== Aggregatibacter aphrophilus hcpA, Secreted protein hcp ==

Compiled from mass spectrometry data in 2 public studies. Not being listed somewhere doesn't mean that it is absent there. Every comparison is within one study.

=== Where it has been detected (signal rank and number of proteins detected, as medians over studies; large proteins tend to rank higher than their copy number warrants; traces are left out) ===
cultured cells [no. 5 of 1600 (1 study)]
HGEK-16 gingival keratinocytes (Homo sapiens with Aggregatibacter aphrophilus) [no. 1500 of 3300 (1 study)]

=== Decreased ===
hcp mutant vs wild type, strain HK83 [monospecies biofilms of Aggregatibacter aphrophilus strain HK83]: 490-fold (n=6)